Title: Homo sapiens SLC39A10 (Zinc transporter ZIP10) [Q9ULF5] (entries 1 to 263 of 526)

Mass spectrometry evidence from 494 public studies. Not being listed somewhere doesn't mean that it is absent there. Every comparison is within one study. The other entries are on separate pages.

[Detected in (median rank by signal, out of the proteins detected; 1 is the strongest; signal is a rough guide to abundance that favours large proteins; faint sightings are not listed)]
blood serum — #340 of 1300 (1 study)
high-grade glioma — #740 of 4600 (1 study)
soleus muscle — #860 of 5800 (1 study)
ovarian tumor — #1400 of 8900 (1 study)
cerebrospinal fluid — #490 of 1100 (13 studies, middle half 440 to 550)
myotubes — #1200 of 4800 (1 study)
iPSC-derived neural cells — #1900 of 8300 (1 study)
proximal tubular epithelial cells — #1600 of 6400 (1 study)
medulloblastoma tumor — #1900 of 8300 (1 study)
substantia nigra — #1600 of 5200 (1 study)
iPSC-derived neuronal cells — #2000 of 7600 (1 study)
A549 cells (Homo sapiens with Simian adenovirus Y25 with Severe acute respiratory syndrome coronavirus 2) — #1800 of 6400 (1 study)
temporal cortex — #1500 of 4300 (1 study)
GSC456 glioblastoma stem cells — #2000 of 7000 (1 study)
KCNR cells — #2300 of 8700 (1 study)
stem cell-derived islets — #1700 of 4700 (1 study)
A673 cells — #2000 of 6300 (1 study)
induced neurons — #2200 of 7600 (3 studies, 2200 to 4000)
SK-OV-3 cells — #1500 of 3300 (2 studies, 1100 to 1800)
embryonic stem cells — #2200 of 7100 (6 studies, 1500 to 4700)
Kasumi-1 cells — #1800 of 4500 (1 study)
HAP1 cells — #2300 of 7100 (9 studies, middle half 2100 to 3200)
hESC-derived organoids — #2300 of 7200 (1 study)
prostate cancer cells — #2700 of 9600 (1 study)
D283 Med cells — #2700 of 9600 (1 study)
NB1 cells — #2600 of 8300 (2 studies, 2300 to 2900)
1BR3-hTERT cells — #2500 of 7400 (1 study)
BE(2)-C cells — #2500 of 7400 (1 study)
skin fibroblasts — #2400 of 6700 (2 studies, 1800 to 3000)
MRC-5 cells — #2300 of 5900 (1 study)
neural stem cells — #2700 of 8400 (2 studies, 2100 to 3300)
N/TERT-1 keratinocytes — #2500 of 6900 (1 study)
colon organoids — #2500 of 6800 (1 study)
cerebral cortex — #2200 of 5500 (4 studies, 210 to 2500)
PEO1 cells — #2400 of 6300 (1 study)
induced pluripotent stem cells — #2700 of 7800 (12 studies, middle half 2000 to 3300)
astrocytes (Homo sapiens with Human immunodeficiency virus 1 with Severe acute respiratory syndrome coronavirus 2) — #2300 of 5600 (1 study)
renal proximal tubular epithelial cells — #2400 of 6400 (1 study)
motor cortex — #1700 of 3000 (1 study)
KBM-7 cells — #2700 of 7500 (1 study)
prefrontal cortex — #2900 of 8500 (1 study)
mammary xenograft tumor (Homo sapiens with Mus musculus) — #2800 of 8100 (1 study)
A2780 cells — #2700 of 7300 (3 studies, 2400 to 4100)
pluripotent stem cell-derived neurons — #2000 of 4100 (1 study)
astrocytes — #2400 of 5600 (1 study)
Mast97 cells — #3000 of 8700 (1 study)
KM12 cells — #2100 of 4300 (1 study)
OVSAHO cells — #2300 of 5000 (1 study)
astrocytes (Homo sapiens with Severe acute respiratory syndrome coronavirus 2) — #2400 of 5600 (1 study)
iPSC-derived astrocytes (Homo sapiens with JC polyomavirus) — #2800 of 7600 (1 study)
ovarian clear cell carcinoma cells — #2500 of 6100 (1 study)
telencephalic organoids — #2500 of 5900 (1 study)
renal proximal tubular epithelial cells (Homo sapiens with BK polyomavirus) — #2600 of 6400 (1 study)
iPSC-derived cardiac cells — #2700 of 6800 (1 study)
iPSC-derived dopaminergic neurons — #3000 of 8800 (1 study)
iPSC-derived myoblasts — #2500 of 5700 (1 study)
MAST109 cells — #3000 of 8700 (1 study)
AML cells — #2600 of 6200 (2 studies, 1800 to 3300)
iPSC-derived midbrain dopaminergic neurons — #2700 of 6800 (2 studies, 2200 to 3200)
NCI-H1568 cells — #2800 of 7200 (1 study)
hippocampus — #2300 of 4800 (1 study)
IGROV1 cells — #2400 of 5200 (1 study)
A549-hACE2 cells — #2700 of 6700 (1 study)
embryoid bodies — #2800 of 7200 (1 study)
A549-hACE2 cells (Homo sapiens with Severe acute respiratory syndrome coronavirus 2) — #2700 of 6700 (1 study)
Ishikawa cells — #2800 of 6800 (1 study)
MRC-5 cells (Homo sapiens with Simian adenovirus Y25 with Severe acute respiratory syndrome coronavirus 2) — #2600 of 5900 (1 study)
ARPE-19 cells — #3000 of 8300 (1 study)
iPSC-derived cortical neurons — #2500 of 5500 (2 studies, 2000 to 3000)
DLD-1 cells — #3300 of 9300 (2 studies, 3000 to 3600)
BT-549 cells — #3000 of 7500 (1 study)
WM239A cells — #2900 of 7200 (1 study)
iPSC-derived neurons — #3000 of 7500 (4 studies, 2000 to 3400)
foreskin fibroblasts — #3000 of 7200 (1 study)
granulosa cells — #2200 of 4000 (2 studies, 2100 to 2300)
MCF10A cells — #3000 of 7300 (4 studies, 2200 to 4100)
medulloblastoma — #3100 of 7700 (2 studies, 1900 to 4400)
JHOC-5 cells — #3000 of 6900 (2 studies, 2400 to 3500)
midbrain organoids — #2900 of 6300 (1 study)
A549 cells — #2900 of 6500 (19 studies, middle half 2400 to 3900)
KYSE-270 cells — #3300 of 8300 (1 study)
RPE1 cells — #2600 of 5100 (2 studies, 1900 to 3300)
HUVEC — #3400 of 8500 (3 studies, 3300 to 4600)
QBI-293 cells — #3100 of 7000 (1 study)
IMR-32 cells — #2100 of 3200 (1 study)
MDA-MB-231 cells — #3100 of 7000 (9 studies, middle half 2500 to 4400)
OV231 cells — #3200 of 7200 (1 study)
cortical organoids — #2800 of 5500 (2 studies, 2600 to 2900)
occipital cortex — #2300 of 3800 (1 study)
NIH:OVCAR-3 cells — #2700 of 4900 (1 study)
breast — #3200 of 7300 (1 study)
HT-1080 cells — #3500 of 8500 (2 studies, 3100 to 3900)
lentoid bodies — #3600 of 8700 (1 study)
BeWo b30 cells — #2400 of 4000 (1 study)
OVCAR-3 cells — #3600 of 8700 (2 studies, 3300 to 3800)
MIA PaCa-2 cells — #3000 of 6100 (6 studies, 2400 to 3800)
AsPC-1 cells — #3200 of 6700 (1 study)
22Rv1 cells — #3300 of 7300 (1 study)
A-498 cells — #3400 of 7400 (1 study)
cholangiocytes — #3400 of 7500 (1 study)
iPSC-derived astrocytes — #3200 of 6800 (4 studies, 1800 to 3800)
fibroblasts — #3200 of 6800 (3 studies, 3100 to 4400)
AMO-1 cells — #2800 of 5300 (1 study)
hTERT RPE-1 cells — #3500 of 7800 (2 studies, 3300 to 3700)
cerebral organoids — #3200 of 6500 (6 studies, 1900 to 4800)
neural progenitor cells — #3500 of 7500 (2 studies, 3200 to 3700)
Flp-In T-REx 293 cells — #3700 of 8300 (1 study)
KM12C cells — #3300 of 6800 (1 study)
trophoblast stem cells — #2700 of 4400 (1 study)
MFM223 and MDA-MB-231 cells — #3400 of 6900 (1 study)
293T cells — #3500 of 7600 (1 study)
naive pluripotent stem cells — #2600 of 4300 (1 study)
iPSC-derived cardiomyocytes — #3300 of 6500 (3 studies, 2500 to 4200)
293T cells (Homo sapiens with Severe acute respiratory syndrome coronavirus 2) — #3500 of 7600 (1 study)
CHME3 cells — #2500 of 3800 (1 study)
ES-2 cells — #2900 of 4800 (1 study)
HEK293 cells — #3500 of 7100 (22 studies, middle half 2500 to 3900)
HEK293 Flp-In cells — #3800 of 8400 (1 study)
brain — #2600 of 3800 (1 study)
Caco-2 cells (Homo sapiens with Severe acute respiratory syndrome coronavirus 2) — #3000 of 5200 (1 study)
HFFF-TERT fibroblasts (Homo sapiens with human cytomegalovirus) — #3600 of 7300 (1 study)
SUM159PT cells — #3300 of 6200 (2 studies, 3000 to 3700)
frontal cortex — #2700 of 4100 (3 studies, 2400 to 3100)
iPSC-derived retinal pigment epithelium — #3700 of 7600 (1 study)
KURAMOCHI cells — #3000 of 5100 (1 study)
RKO cells — #3600 of 7200 (2 studies, 3300 to 4000)
differentiated neural progenitor cells — #3300 of 5900 (1 study)
NCI-H929 cells — #4000 of 8500 (1 study)
HEK293T cells — #3700 of 7200 (18 studies, middle half 2400 to 4300)
HT-29 cells — #4000 of 8300 (4 studies, 3900 to 4300)
monocyte-derived macrophages — #3100 of 5100 (2 studies, 3000 to 3300)
HaCaT cells (Homo sapiens with Human alphaherpesvirus 1) — #3500 of 6600 (1 study)
BT-20 cells — #3900 of 8100 (1 study)
HMC3 cells — #3900 of 8100 (2 studies, 2500 to 5300)
U2OS cells — #3900 of 7800 (6 studies, 1700 to 5400)
MelJuSo cells — #3600 of 6700 (1 study)
OPM-2 cells — #4000 of 8100 (1 study)
GP2d cells — #3500 of 6200 (1 study)
SCaBER cells — #3300 of 5400 (1 study)
SEM cells — #4000 of 8100 (1 study)
Calu-3 cells (Homo sapiens with Severe acute respiratory syndrome coronavirus 2) — #3900 of 7500 (2 studies, 3500 to 4200)
A549-ACE2 cells (Homo sapiens with Severe acute respiratory syndrome coronavirus 2) — #3400 of 5700 (3 studies, 3300 to 4200)
fibroblasts (Homo sapiens with Human betaherpesvirus 5) — #3700 of 6900 (1 study)
Huh7 cells (Homo sapiens with Severe acute respiratory syndrome coronavirus 2) — #3900 of 7600 (1 study)
PC-3 cells — #3900 of 7600 (3 studies, 3600 to 4900)
HL-60 cells — #3400 of 5700 (3 studies, 2400 to 3500)
HepG2 cells — #4000 of 7700 (11 studies, middle half 3300 to 4700)
SW480 cells — #3700 of 6500 (3 studies, 3100 to 4400)
TT cells — #4100 of 8100 (1 study)
SU.86.86 cells — #4100 of 7900 (1 study)
A549-ACE2 cells (Homo sapiens with Severe acute respiratory syndrome-related coronavirus) — #3500 of 5700 (1 study)
iPSC-derived macrophages — #4400 of 9100 (1 study)
entorhinal cortex — #3200 of 4800 (1 study)
dermal fibroblasts — #3600 of 5900 (3 studies, 3300 to 4100)
SH-SY5Y cells — #4000 of 7500 (11 studies, middle half 3400 to 4300)
synovial fibroblasts — #3600 of 6000 (1 study)
A549-ACE2 cells — #3500 of 5700 (3 studies, 3400 to 3800)
K562 cells — #4000 of 7300 (7 studies, 2600 to 5300)
cultured cancer cells — #4300 of 8300 (1 study)
KM12SM cells — #3800 of 6700 (1 study)
colorectal cancer organoids — #3800 of 6400 (1 study)
U-937 cells — #3700 of 6100 (4 studies, 2700 to 4200)
trophectoderm-like cells — #4400 of 8600 (1 study)
K029A cells — #3800 of 6600 (1 study)
LNCaP cells — #4100 of 7600 (2 studies, 3800 to 4400)
SK-N-BE(2) cells — #3900 of 6600 (2 studies, 3800 to 3900)
A375 cells — #4100 of 7400 (4 studies, 2900 to 5400)
PANC-1 cells — #4200 of 7800 (3 studies, 3000 to 5900)
brain organoids (Homo sapiens with Oropouche virus) — #3500 of 5200 (1 study)
pluripotent stem cells — #3600 of 5600 (1 study)
CD4+ T cells — #4300 of 7700 (2 studies, 3800 to 4800)
blood outgrowth endothelial cells — #4400 of 8300 (1 study)
SW620 cells — #4200 of 7300 (2 studies, 3800 to 4500)
HCT116 cells — #4200 of 7400 (11 studies, middle half 3000 to 4500)
SW1990 cells — #4100 of 7000 (1 study)
endothelial colony forming cells — #4500 of 8300 (1 study)
SaOS-2 cells — #4100 of 7000 (1 study)
RCC4 cells — #3900 of 6300 (1 study)
brain endothelial cells — #4600 of 8500 (1 study)
LS180 cells — #5200 of 11000 (1 study)
THP-1 cells — #4000 of 6500 (2 studies)
MCF-7 cells — #4400 of 7800 (9 studies, middle half 3600 to 4800)
OVCAR-8 cells — #4000 of 6600 (1 study)
Mono-Mac-6 cells — #3800 of 6000 (1 study)
kidney tubular epithelial cells — #4800 of 9200 (1 study)
Flp-In 293 cells — #4400 of 7700 (1 study)
bone marrow mesenchymal stromal cells — #3800 of 5800 (1 study)
Hep3B2.1-7 cells — #4100 of 6600 (1 study)
cultured breast cell line — #4200 of 6900 (1 study)
cultured adipocytes — #3900 of 6000 (1 study)
stem cell-derived cerebral organoids — #3800 of 5600 (1 study)
KG-1 cells — #3900 of 6000 (1 study)
liver endothelial cells — #4600 of 8400 (1 study)
Huh7 cells — #4300 of 7400 (7 studies, 3000 to 7100)
MM.1S cells — #3900 of 5900 (5 studies, 2900 to 4600)
SNU-C5 cells (Homo sapiens with Escherichia coli) — #4800 of 9100 (1 study)
U1 cells (Homo sapiens with Human immunodeficiency virus 1) — #4100 of 6400 (1 study)
MV4-11 cells — #4700 of 8400 (2 studies, 4500 to 4800)
MM6 cells — #3900 of 5900 (1 study)
MD55A3 cells — #4500 of 7700 (1 study)
iPSC-derived midbrain progenitor cells — #4200 of 6700 (1 study)
Hs 578T cells — #3900 of 5800 (1 study)
ML-2 cells — #3900 of 5800 (1 study)
OV81.2 cells — #4300 of 7200 (1 study)
KG-1a cells — #4000 of 6000 (1 study)
GAMG cells — #4400 of 7400 (1 study)
SNU-C5 cells — #4600 of 8000 (1 study)
synovial membrane — #4300 of 7000 (1 study)
A375R cells — #3900 of 5600 (1 study)
ME-1 cells — #4000 of 5800 (1 study)
valve interstitial cells — #4500 of 7600 (1 study)
U-87 MG cells — #4500 of 7400 (1 study)
SIG-M5 cells — #4000 of 5800 (1 study)
A549 cells (Homo sapiens with Influenza A virus) — #4900 of 8800 (2 studies, 4600 to 5300)
MCF7 and T47D cells — #4600 of 7400 (1 study)
PLB-985 cells — #4100 of 5900 (1 study)
JJN-3 cells — #4900 of 8400 (1 study)
Huh7 cells (Homo sapiens with SARS coronavirus) — #4300 of 6500 (1 study)
cardiac endothelial cells — #4900 of 8400 (1 study)
LM2 cells — #4600 of 7400 (1 study)
OCI-AML5 cells — #4100 of 5900 (1 study)
LPS141 cells — #4300 of 6600 (1 study)
aortic endothelial cells — #4900 of 8600 (1 study)
SK-MEL-28 cells — #5600 of 11000 (1 study)
hippocampal graft (Homo sapiens with Mus musculus) — #4700 of 7600 (1 study)
LS1034 cells — #4800 of 7900 (1 study)
melanoma cells — #4600 of 7400 (1 study)
NB4 cells — #4200 of 6000 (1 study)
NALM-6 cells — #4900 of 8100 (1 study)
mesangial cells — #4500 of 6800 (1 study)
HFFF-TERT fibroblasts (Homo sapiens with Human betaherpesvirus 5) — #4800 of 7800 (1 study)
lung endothelial cells — #5100 of 8500 (1 study)
placenta barrier model — #4600 of 7000 (1 study)
kidney endothelial cells — #5100 of 8500 (1 study)
T-REx-293 cells — #5300 of 8900 (1 study)
pericytes (Homo sapiens with Severe acute respiratory syndrome coronavirus 2) — #4500 of 6500 (1 study)
pericytes (Homo sapiens with Human immunodeficiency virus 1 with Severe acute respiratory syndrome coronavirus 2) — #4500 of 6500 (1 study)
MEL202 R625G-DEG cells — #5100 of 7900 (1 study)
T47D cells — #4800 of 6900 (1 study)
Jurkat cells — #5200 of 8100 (4 studies, 3600 to 5700)
pancreatic tumor — #5300 of 8200 (2 studies, 5100 to 5600)
HaCaT cells — #5400 of 8400 (3 studies, 3500 to 5800)
Ewing sarcoma cells — #5100 of 7300 (1 study)
IMR-90 cells — #5100 of 7500 (1 study)
NCI-H660 cells — #5800 of 9500 (1 study)
Merkel cell carcinoma xenograft tumor (Homo sapiens with Mus musculus) — #6700 of 11000 (1 study)
1321N1 cells — #7000 of 11000 (1 study)

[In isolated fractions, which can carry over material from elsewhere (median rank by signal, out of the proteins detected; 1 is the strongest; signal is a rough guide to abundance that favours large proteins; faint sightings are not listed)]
BxPC-3 cells, extracellular vesicles (Homo sapiens with Rattus norvegicus) — #22 of 960 (1 study)
REH cells, cell surface — #54 of 2300 (1 study)
BV-173 cells, cell surface — #73 of 2500 (1 study)
T128 cells, cell surface — #83 of 2800 (1 study)
SUP-B15 cells, cell surface — #110 of 2300 (1 study)
pancreatic cancer cell lines, cell surface — #160 of 3600 (1 study)
MIA PaCa-2 cells, cell surface — #110 of 1300 (1 study)
SH-SY5Y cells, cell surface — #150 of 2300 (1 study)
B-ALL cell lines, cell surface — #88 of 750 (1 study)
SEM cells, cell surface — #170 of 2400 (1 study)
TOM-1 cells, cell surface — #170 of 2300 (1 study)
RS4;11 cells, cell surface — #200 of 2600 (1 study)
pancreatic cancer cell lines, culture medium — #170 of 1800 (1 study)
JEG-3 cells, extracellular vesicles — #190 of 1600 (1 study)
KOPN-8 cells, cell surface — #230 of 2100 (1 study)
HFFF-TERT fibroblasts, cell surface — #220 of 1900 (2 studies, 130 to 300)